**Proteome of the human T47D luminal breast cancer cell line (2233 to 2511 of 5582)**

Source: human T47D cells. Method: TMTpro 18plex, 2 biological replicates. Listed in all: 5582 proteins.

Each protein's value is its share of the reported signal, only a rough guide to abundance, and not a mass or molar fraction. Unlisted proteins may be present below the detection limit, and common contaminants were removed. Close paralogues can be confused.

| Symbol | Accession | Description | Abundance (%) |
| --- | --- | --- | --- |
| SNX12 | Q9UMY4 | Sorting nexin-12 | 0.013 |
| MRPL48 | Q96GC5 | Large ribosomal subunit protein mL48 | 0.013 |
| ZC3HC1 | Q86WB0 | Zinc finger C3HC-type protein 1 | 0.013 |
| MRPL46 | Q9H2W6 | Large ribosomal subunit protein mL46 | 0.013 |
| NUB1 | Q9Y5A7 | NEDD8 ultimate buster 1 | 0.013 |
| SAP18 | O00422 | Histone deacetylase complex subunit SAP18 | 0.013 |
| EXOC6B | Q9Y2D4 | Exocyst complex component 6B | 0.013 |
| PEX16 | Q9Y5Y5 | Peroxisomal membrane protein PEX16 | 0.013 |
| TMEM97 | Q5BJF2 | Sigma intracellular receptor 2 | 0.013 |
| GOPC | Q9HD26 | Golgi-associated PDZ and coiled-coil motif-containing protein | 0.013 |
| LARP7 | Q4G0J3 | La-related protein 7 | 0.013 |
| PML | P29590 | Protein PML | 0.013 |
| RABL6 | Q3YEC7 | Rab-like protein 6 | 0.013 |
| DDB2 | Q92466 | DNA damage-binding protein 2 | 0.013 |
| TAPBP | O15533 | Tapasin | 0.013 |
| NOL10 | Q9BSC4 | Nucleolar protein 10 | 0.013 |
| GK | P32189 | Glycerol kinase | 0.013 |
| FBXO22 | Q8NEZ5 | F-box only protein 22 | 0.013 |
| DHX35 | Q9H5Z1 | Probable ATP-dependent RNA helicase DHX35 | 0.013 |
| COX15 | Q7KZN9 | Heme A synthase COX15 | 0.013 |
| MARK2 | Q7KZI7 | Serine/threonine-protein kinase MARK2 | 0.013 |
| UNC119B | A6NIH7 | Protein unc-119 homolog B | 0.013 |
| TFAP2A | P05549 | Transcription factor AP-2-alpha | 0.013 |
| MRPL2 | Q5T653 | Large ribosomal subunit protein uL2m | 0.013 |
| SLAIN2 | Q9P270 | SLAIN motif-containing protein 2 | 0.013 |
| VTA1 | Q9NP79 | Vacuolar protein sorting-associated protein VTA1 homolog | 0.013 |
| GHITM | Q9H3K2 | Growth hormone-inducible transmembrane protein | 0.013 |
| UBXN1 | Q04323 | UBX domain-containing protein 1 | 0.013 |
| KRR1 | Q13601 | KRR1 small subunit processome component homolog | 0.013 |
| RAB5A | P20339 | Ras-related protein Rab-5A | 0.013 |
| GET4 | Q7L5D6 | Golgi to ER traffic protein 4 homolog | 0.013 |
| PPAT | Q06203 | Amidophosphoribosyltransferase | 0.013 |
| RXRA | P19793 | Retinoic acid receptor RXR-alpha | 0.013 |
| UFC1 | Q9Y3C8 | Ubiquitin-fold modifier-conjugating enzyme 1 | 0.013 |
| PPFIBP1 | Q86W92 | Liprin-beta-1 | 0.013 |
| PAXX | Q9BUH6 | Protein PAXX | 0.013 |
| NIPSNAP2 | O75323 | Protein NipSnap homolog 2 | 0.013 |
| ZCCHC3 | Q9NUD5 | Zinc finger CCHC domain-containing protein 3 | 0.013 |
| ARMC1 | Q9NVT9 | Armadillo repeat-containing protein 1 | 0.013 |
| RMDN3 | Q96TC7 | Regulator of microtubule dynamics protein 3 | 0.013 |
| PSMF1 | Q92530 | Proteasome inhibitor PI31 subunit | 0.013 |
| MOSPD2 | Q8NHP6 | Motile sperm domain-containing protein 2 | 0.013 |
| RPL27A | P46776 | Large ribosomal subunit protein uL15 | 0.013 |
| GFPT2 | O94808 | Glutamine--fructose-6-phosphate aminotransferase [isomerizing] 2 | 0.013 |
| SHANK2 | Q9UPX8 | SH3 and multiple ankyrin repeat domains protein 2 | 0.013 |
| KLHDC4 | Q8TBB5 | Kelch domain-containing protein 4 | 0.013 |
| CHD1L | Q86WJ1 | Chromodomain-helicase-DNA-binding protein 1-like | 0.013 |
| CCS | O14618 | Copper chaperone for superoxide dismutase | 0.013 |
| GIPC1 | O14908 | PDZ domain-containing protein GIPC1 | 0.012 |
| CDC23 | Q9UJX2 | Cell division cycle protein 23 homolog | 0.012 |
| ITPRID2 | P28290 | Protein ITPRID2 | 0.012 |
| ERGIC3 | Q9Y282 | Endoplasmic reticulum-Golgi intermediate compartment protein 3 | 0.012 |
| VPS26B | Q4G0F5 | Vacuolar protein sorting-associated protein 26B | 0.012 |
| COQ9 | O75208 | Ubiquinone biosynthesis protein COQ9, mitochondrial | 0.012 |
| TRAPPC4 | Q9Y296 | Trafficking protein particle complex subunit 4 | 0.012 |
| STXBP1 | P61764 | Syntaxin-binding protein 1 | 0.012 |
| USP28 | Q96RU2 | Ubiquitin carboxyl-terminal hydrolase 28 | 0.012 |
| GNE | Q9Y223 | Bifunctional UDP-N-acetylglucosamine 2-epimerase/N-acetylmannosamine kinase | 0.012 |
| PALLD | Q8WX93 | Palladin | 0.012 |
| GMPPB | Q9Y5P6 | Mannose-1-phosphate guanylyltransferase catalytic subunit beta | 0.012 |
| PELO | Q9BRX2 | Protein pelota homolog | 0.012 |
| CRIP2 | P52943 | Cysteine-rich protein 2 | 0.012 |
| XRCC1 | P18887 | DNA repair protein XRCC1 | 0.012 |
| SETD3 | Q86TU7 | Actin-histidine N-methyltransferase | 0.012 |
| PLEKHF2 | Q9H8W4 | Pleckstrin homology domain-containing family F member 2 | 0.012 |
| DHRS7 | Q9Y394 | Dehydrogenase/reductase SDR family member 7 | 0.012 |
| OSTC | Q9NRP0 | Oligosaccharyltransferase complex subunit OSTC | 0.012 |
| GATAD2A | Q86YP4 | Transcriptional repressor p66-alpha | 0.012 |
| PCNP | Q8WW12 | PEST proteolytic signal-containing nuclear protein | 0.012 |
| PTCD1 | O75127 | Pentatricopeptide repeat-containing protein 1, mitochondrial | 0.012 |
| CHID1 | Q9BWS9 | Chitinase domain-containing protein 1 | 0.012 |
| CCDC86 | Q9H6F5 | Coiled-coil domain-containing protein 86 | 0.012 |
| MANF | P55145 | Mesencephalic astrocyte-derived neurotrophic factor | 0.012 |
| CERT1 | Q9Y5P4 | Ceramide transfer protein | 0.012 |
| SMN1 | Q16637 | Survival motor neuron protein | 0.012 |
| FARP1 | Q9Y4F1 | FERM, ARHGEF and pleckstrin domain-containing protein 1 | 0.012 |
| NACA | Q13765 | Nascent polypeptide-associated complex subunit alpha | 0.012 |
| ABCA2 | Q9BZC7 | ATP-binding cassette sub-family A member 2 | 0.012 |
| UBA3 | Q8TBC4 | NEDD8-activating enzyme E1 catalytic subunit | 0.012 |
| SYNJ2BP | P57105 | Synaptojanin-2-binding protein | 0.012 |
| MTMR14 | Q8NCE2 | Phosphatidylinositol-3,5-bisphosphate 3-phosphatase MTMR14 | 0.012 |
| VPS35L | Q7Z3J2 | VPS35 endosomal protein-sorting factor-like | 0.012 |
| CLPP | Q16740 | ATP-dependent Clp protease proteolytic subunit, mitochondrial | 0.012 |
| RSF1 | Q96T23 | Remodeling and spacing factor 1 | 0.012 |
| IFT27 | Q9BW83 | Intraflagellar transport protein 27 homolog | 0.012 |
| MRPL38 | Q96DV4 | Large ribosomal subunit protein mL38 | 0.012 |
| ARPC5 | O15511 | Actin-related protein 2/3 complex subunit 5 | 0.012 |
| VPS13B | Q7Z7G8 | Intermembrane lipid transfer protein VPS13B | 0.012 |
| MINDY3 | Q9H8M7 | Ubiquitin carboxyl-terminal hydrolase MINDY-3 | 0.012 |
| CDK7 | P50613 | Cyclin-dependent kinase 7 | 0.012 |
| PAIP1 | Q9H074 | Polyadenylate-binding protein-interacting protein 1 | 0.012 |
| LIG1 | P18858 | DNA ligase 1 | 0.012 |
| MED15 | Q96RN5 | Mediator of RNA polymerase II transcription subunit 15 | 0.012 |
| ANAPC5 | Q9UJX4 | Anaphase-promoting complex subunit 5 | 0.012 |
| PLOD1 | Q02809 | Procollagen-lysine,2-oxoglutarate 5-dioxygenase 1 | 0.012 |
| FIBP | O43427 | Acidic fibroblast growth factor intracellular-binding protein | 0.012 |
| DBN1 | Q16643 | Drebrin | 0.012 |
| SULT1A1 | P50225 | Sulfotransferase 1A1 | 0.012 |
| TBCA | O75347 | Tubulin-specific chaperone A | 0.012 |
| DDT | P30046 | D-dopachrome decarboxylase | 0.012 |
| FNBP1L | Q5T0N5 | Formin-binding protein 1-like | 0.012 |
| POLR1B | Q9H9Y6 | DNA-directed RNA polymerase I subunit RPA2 | 0.012 |
| PRMT3 | O60678 | Protein arginine N-methyltransferase 3 | 0.012 |
| DNAJC8 | O75937 | DnaJ homolog subfamily C member 8 | 0.012 |
| DRAP1 | Q14919 | Dr1-associated corepressor | 0.012 |
| CHEK1 | O14757 | Serine/threonine-protein kinase Chk1 | 0.012 |
| EIF2B4 | Q9UI10 | Translation initiation factor eIF2B subunit delta | 0.012 |
| MRPL28 | Q13084 | Large ribosomal subunit protein bL28m | 0.012 |
| HPCAL1 | P37235 | Hippocalcin-like protein 1 | 0.012 |
| TRIM24 | O15164 | Transcription intermediary factor 1-alpha | 0.012 |
| BNIP1 | Q12981 | Vesicle transport protein SEC20 | 0.012 |
| EXOSC6 | Q5RKV6 | Exosome complex component MTR3 | 0.012 |
| ACOT8 | O14734 | Acyl-coenzyme A thioesterase 8 | 0.012 |
| RANBP3 | Q9H6Z4 | Ran-binding protein 3 | 0.012 |
| EXOSC3 | Q9NQT5 | Exosome complex component RRP40 | 0.012 |
| RIGI | O95786 | Antiviral innate immune response receptor RIG-I | 0.012 |
| RELA | Q04206 | Transcription factor p65 | 0.012 |
| DYNLL2 | Q96FJ2 | Dynein light chain 2, cytoplasmic | 0.012 |
| PTK2 | Q05397 | Focal adhesion kinase 1 | 0.012 |
| CCNB1 | P14635 | G2/mitotic-specific cyclin-B1 | 0.012 |
| NEDD4L | Q96PU5 | E3 ubiquitin-protein ligase NEDD4-like | 0.012 |
| AFG2A | Q8NB90 | ATPase family gene 2 protein homolog A | 0.012 |
| ABHD10 | Q9NUJ1 | Palmitoyl-protein thioesterase ABHD10, mitochondrial | 0.012 |
| RNF121 | Q9H920 | E3 ubiquitin ligase RNF121 | 0.012 |
| HNRNPH1 | P31943 | Heterogeneous nuclear ribonucleoprotein H | 0.012 |
| CDK5RAP2 | Q96SN8 | CDK5 regulatory subunit-associated protein 2 | 0.012 |
| RBM6 | P78332 | RNA-binding protein 6 | 0.012 |
| SATB2 | Q9UPW6 | DNA-binding protein SATB2 | 0.012 |
| SETDB1 | Q15047 | Histone-lysine N-methyltransferase SETDB1 | 0.012 |
| DLGAP4 | Q9Y2H0 | Disks large-associated protein 4 | 0.012 |
| CAMSAP1 | Q5T5Y3 | Calmodulin-regulated spectrin-associated protein 1 | 0.012 |
| GCDH | Q92947 | Glutaryl-CoA dehydrogenase, mitochondrial | 0.012 |
| DOCK11 | Q5JSL3 | Dedicator of cytokinesis protein 11 | 0.012 |
| DDX20 | Q9UHI6 | Probable ATP-dependent RNA helicase DDX20 | 0.012 |
| NDUFAF4 | Q9P032 | NADH dehydrogenase [ubiquinone] 1 alpha subcomplex assembly factor 4 | 0.012 |
| ARPIN | Q7Z6K5 | Arpin | 0.012 |
| ASPH | Q12797 | Aspartyl/asparaginyl beta-hydroxylase | 0.012 |
| MRPS17 | Q9Y2R5 | Small ribosomal subunit protein uS17m | 0.012 |
| WDR6 | Q9NNW5 | tRNA (34-2'-O)-methyltransferase regulator WDR6 | 0.012 |
| COX6C | P09669 | Cytochrome c oxidase subunit 6C | 0.012 |
| GGPS1 | O95749 | Geranylgeranyl pyrophosphate synthase | 0.012 |
| FASTKD2 | Q9NYY8 | FAST kinase domain-containing protein 2, mitochondrial | 0.012 |
| MAN1A1 | P33908 | Mannosyl-oligosaccharide 1,2-alpha-mannosidase IA | 0.012 |
| OGFR | Q9NZT2 | Opioid growth factor receptor | 0.012 |
| ODR4 | Q5SWX8 | Protein odr-4 homolog | 0.012 |
| NUBP1 | P53384 | Cytosolic Fe-S cluster assembly factor NUBP1 | 0.012 |
| NUDT1 | P36639 | Oxidized purine nucleoside triphosphate hydrolase | 0.012 |
| EIF2D | P41214 | Eukaryotic translation initiation factor 2D | 0.012 |
| PPM1A | P35813 | Protein phosphatase 1A | 0.012 |
| USP34 | Q70CQ2 | Ubiquitin carboxyl-terminal hydrolase 34 | 0.012 |
| NUCKS1 | Q9H1E3 | Nuclear ubiquitous casein and cyclin-dependent kinase substrate 1 | 0.012 |
| MAP2K6 | P52564 | Dual specificity mitogen-activated protein kinase kinase 6 | 0.012 |
| ARMH3 | Q5T2E6 | Armadillo-like helical domain-containing protein 3 | 0.012 |
| QSOX2 | Q6ZRP7 | Sulfhydryl oxidase 2 | 0.012 |
| MOB1B | Q7L9L4 | MOB kinase activator 1B | 0.012 |
| TTK | P33981 | Dual specificity protein kinase TTK | 0.012 |
| DNAJA2 | O60884 | DnaJ homolog subfamily A member 2 | 0.012 |
| ANKMY2 | Q8IV38 | Ankyrin repeat and MYND domain-containing protein 2 | 0.012 |
| SPCS3 | P61009 | Signal peptidase complex subunit 3 | 0.012 |
| CCDC43 | Q96MW1 | Coiled-coil domain-containing protein 43 | 0.012 |
| ATG4A | Q8WYN0 | Cysteine protease ATG4A | 0.012 |
| RAB8A | P61006 | Ras-related protein Rab-8A | 0.012 |
| PXN | P49023 | Paxillin | 0.012 |
| EIF2B3 | Q9NR50 | Translation initiation factor eIF2B subunit gamma | 0.012 |
| TIMELESS | Q9UNS1 | Protein timeless homolog | 0.012 |
| LYPLA2 | O95372 | Acyl-protein thioesterase 2 | 0.012 |
| FTO | Q9C0B1 | Alpha-ketoglutarate-dependent dioxygenase FTO | 0.012 |
| POGZ | Q7Z3K3 | Pogo transposable element with ZNF domain | 0.012 |
| MRPL4 | Q9BYD3 | Large ribosomal subunit protein uL4m | 0.012 |
| VAT1 | Q99536 | Synaptic vesicle membrane protein VAT-1 homolog | 0.012 |
| RABEP1 | Q15276 | Rab GTPase-binding effector protein 1 | 0.012 |
| PCM1 | Q15154 | Pericentriolar material 1 protein | 0.012 |
| HDHD3 | Q9BSH5 | Haloacid dehalogenase-like hydrolase domain-containing protein 3 | 0.012 |
| NDUFS3 | O75489 | NADH dehydrogenase [ubiquinone] iron-sulfur protein 3, mitochondrial | 0.012 |
| CEP170 | Q5SW79 | Centrosomal protein of 170 kDa | 0.012 |
| ALDH1L2 | Q3SY69 | Mitochondrial 10-formyltetrahydrofolate dehydrogenase | 0.012 |
| VPS39 | Q96JC1 | Vam6/Vps39-like protein | 0.012 |
| EIF1AX | P47813 | Eukaryotic translation initiation factor 1A, X-chromosomal | 0.012 |
| RAB13 | P51153 | Ras-related protein Rab-13 | 0.012 |
| PPP2R5D | Q14738 | Serine/threonine-protein phosphatase 2A 56 kDa regulatory subunit delta isoform | 0.012 |
| LRRC1 | Q9BTT6 | Leucine-rich repeat-containing protein 1 | 0.012 |
| EIF2B2 | P49770 | Translation initiation factor eIF2B subunit beta | 0.012 |
| OSBPL9 | Q96SU4 | Oxysterol-binding protein-related protein 9 | 0.012 |
| VPS18 | Q9P253 | Vacuolar protein sorting-associated protein 18 homolog | 0.012 |
| UEVLD | Q8IX04 | Ubiquitin-conjugating enzyme E2 variant 3 | 0.012 |
| PDLIM1 | O00151 | PDZ and LIM domain protein 1 | 0.012 |
| VPS8 | Q8N3P4 | Vacuolar protein sorting-associated protein 8 homolog | 0.012 |
| SOAT1 | P35610 | Sterol O-acyltransferase 1 | 0.012 |
| MRPL45 | Q9BRJ2 | Large ribosomal subunit protein mL45 | 0.012 |
| CETN2 | P41208 | Centrin-2 | 0.012 |
| ACTL6A | O96019 | Actin-like protein 6A | 0.012 |
| PSPC1 | Q8WXF1 | Paraspeckle component 1 | 0.012 |
| MTMR9 | Q96QG7 | Myotubularin-related protein 9 | 0.012 |
| FHIP2A | Q5W0V3 | FHF complex subunit HOOK interacting protein 2A | 0.012 |
| SEC24B | O95487 | Protein transport protein Sec24B | 0.012 |
| CDC37 | Q16543 | Hsp90 co-chaperone Cdc37 | 0.012 |
| MUL1 | Q969V5 | Mitochondrial ubiquitin ligase activator of NFKB 1 | 0.012 |
| VAMP7 | P51809 | Vesicle-associated membrane protein 7 | 0.012 |
| SFXN1 | Q9H9B4 | Sideroflexin-1 | 0.012 |
| NRBP1 | Q9UHY1 | Nuclear receptor-binding protein | 0.012 |
| SERPINB1 | P30740 | Leukocyte elastase inhibitor | 0.012 |
| DIAPH2 | O60879 | Protein diaphanous homolog 2 | 0.012 |
| PMM2 | O15305 | Phosphomannomutase 2 | 0.012 |
| CNBP | P62633 | CCHC-type zinc finger nucleic acid binding protein | 0.012 |
| PTPMT1 | Q8WUK0 | Phosphatidylglycerophosphatase and protein-tyrosine phosphatase 1 | 0.012 |
| SAMD4B | Q5PRF9 | Protein Smaug homolog 2 | 0.012 |
| ROCK1 | Q13464 | Rho-associated protein kinase 1 | 0.012 |
| WDR24 | Q96S15 | GATOR2 complex protein WDR24 | 0.012 |
| NUDT2 | P50583 | Bis(5'-nucleosyl)-tetraphosphatase [asymmetrical] | 0.012 |
| TMT1A | Q9H8H3 | Thiol S-methyltransferase TMT1A | 0.012 |
| GLA | P06280 | Alpha-galactosidase A | 0.012 |
| ABCC3 | O15438 | ATP-binding cassette sub-family C member 3 | 0.012 |
| MAP7 | Q14244 | Ensconsin | 0.012 |
| GTF2E2 | P29084 | Transcription initiation factor IIE subunit beta | 0.012 |
| ADPGK | Q9BRR6 | ADP-dependent glucokinase | 0.012 |
| PDXK | O00764 | Pyridoxal kinase | 0.012 |
| NAGK | Q9UJ70 | N-acetyl-D-glucosamine kinase | 0.012 |
| RNF14 | Q9UBS8 | E3 ubiquitin-protein ligase RNF14 | 0.012 |
| SEC14L2 | O76054 | SEC14-like protein 2 | 0.012 |
| FNBP4 | Q8N3X1 | Formin-binding protein 4 | 0.012 |
| HECTD4 | Q9Y4D8 | Probable E3 ubiquitin-protein ligase HECTD4 | 0.012 |
| ATP6AP2 | O75787 | Renin receptor | 0.012 |
| ERC1 | Q8IUD2 | ELKS/Rab6-interacting/CAST family member 1 | 0.012 |
| ARMC6 | Q6NXE6 | Armadillo repeat-containing protein 6 | 0.012 |
| SNRPE | P62304 | Small nuclear ribonucleoprotein E | 0.012 |
| BAG5 | Q9UL15 | BAG family molecular chaperone regulator 5 | 0.012 |
| MED20 | Q9H944 | Mediator of RNA polymerase II transcription subunit 20 | 0.011 |
| KIAA0319L | Q8IZA0 | Dyslexia-associated protein KIAA0319-like protein | 0.011 |
| NIF3L1 | Q9GZT8 | NIF3-like protein 1 | 0.011 |
| OMA1 | Q96E52 | Metalloendopeptidase OMA1, mitochondrial | 0.011 |
| MRPL20 | Q9BYC9 | Large ribosomal subunit protein bL20m | 0.011 |
| UTP18 | Q9Y5J1 | U3 small nucleolar RNA-associated protein 18 homolog | 0.011 |
| MYO5A | Q9Y4I1 | Unconventional myosin-Va | 0.011 |
| DUSP3 | P51452 | Dual specificity protein phosphatase 3 | 0.011 |
| FBXO4 | Q9UKT5 | F-box only protein 4 | 0.011 |
| IGF2BP3 | O00425 | Insulin-like growth factor 2 mRNA-binding protein 3 | 0.011 |
| ABHD11 | Q8NFV4 | sn-1-specific diacylglycerol lipase ABHD11 | 0.011 |
| CTSC | P53634 | Dipeptidyl peptidase 1 | 0.011 |
| SRSF11 | Q05519 | Serine/arginine-rich splicing factor 11 | 0.011 |
| MAP1S | Q66K74 | Microtubule-associated protein 1S | 0.011 |
| RPS20 | P60866 | Small ribosomal subunit protein uS10 | 0.011 |
| RIPK1 | Q13546 | Receptor-interacting serine/threonine-protein kinase 1 | 0.011 |
| TFAP2C | Q92754 | Transcription factor AP-2 gamma | 0.011 |
| MRPL47 | Q9HD33 | Large ribosomal subunit protein uL29m | 0.011 |
| TRAPPC13 | A5PLN9 | Trafficking protein particle complex subunit 13 | 0.011 |
| CCNH | P51946 | Cyclin-H | 0.011 |
| POFUT1 | Q9H488 | GDP-fucose protein O-fucosyltransferase 1 | 0.011 |
| RPS15 | P62841 | Small ribosomal subunit protein uS19 | 0.011 |
| ARPC5L | Q9BPX5 | Actin-related protein 2/3 complex subunit 5-like protein | 0.011 |
| CYRIB | Q9NUQ9 | CYFIP-related Rac1 interactor B | 0.011 |
| LPCAT3 | Q6P1A2 | Lysophospholipid acyltransferase 5 | 0.011 |
| SBF1 | O95248 | Myotubularin-related protein 5 | 0.011 |
| KIAA1217 | Q5T5P2 | Sickle tail protein homolog | 0.011 |
| USP39 | Q53GS9 | Ubiquitin carboxyl-terminal hydrolase 39 | 0.011 |
| MORC3 | Q14149 | MORC family CW-type zinc finger protein 3 | 0.011 |
| TRIM3 | O75382 | Tripartite motif-containing protein 3 | 0.011 |
| EIF3G | O75821 | Eukaryotic translation initiation factor 3 subunit G | 0.011 |
| AK3 | Q9UIJ7 | GTP:AMP phosphotransferase AK3, mitochondrial | 0.011 |
| THOC5 | Q13769 | THO complex subunit 5 | 0.011 |
| WDR5 | P61964 | WD repeat-containing protein 5 | 0.011 |
| ANAPC4 | Q9UJX5 | Anaphase-promoting complex subunit 4 | 0.011 |
| TMEM161A | Q9NX61 | Transmembrane protein 161A | 0.011 |
| LUC7L | Q9NQ29 | Putative RNA-binding protein Luc7-like 1 | 0.011 |
| PRPSAP1 | Q14558 | Phosphoribosyl pyrophosphate synthase-associated protein 1 | 0.011 |
| DENR | O43583 | Density-regulated protein | 0.011 |
| CLU | P10909 | Clusterin | 0.011 |
| C9orf78 | Q9NZ63 | Splicing factor C9orf78 | 0.011 |
| BOLA2 | Q9H3K6 | BolA-like protein 2 | 0.011 |
| AHCYL1 | O43865 | S-adenosylhomocysteine hydrolase-like protein 1 | 0.011 |
| CBX5 | P45973 | Chromobox protein homolog 5 | 0.011 |
| WDR33 | Q9C0J8 | pre-mRNA 3' end processing protein WDR33 | 0.011 |
| MRPS25 | P82663 | Small ribosomal subunit protein mS25 | 0.011 |
| OXSM | Q9NWU1 | 3-oxoacyl-[acyl-carrier-protein] synthase, mitochondrial | 0.011 |
| COG5 | Q9UP83 | Conserved oligomeric Golgi complex subunit 5 | 0.011 |
| PTBP3 | O95758 | Polypyrimidine tract-binding protein 3 | 0.011 |
| SMARCE1 | Q969G3 | SWI/SNF-related matrix-associated actin-dependent regulator of chromatin subfamily E member 1 | 0.011 |
| IDH3G | P51553 | Isocitrate dehydrogenase [NAD] subunit gamma, mitochondrial | 0.011 |
| DIAPH3 | Q9NSV4 | Protein diaphanous homolog 3 | 0.011 |
| NELFE | P18615 | Negative elongation factor E | 0.011 |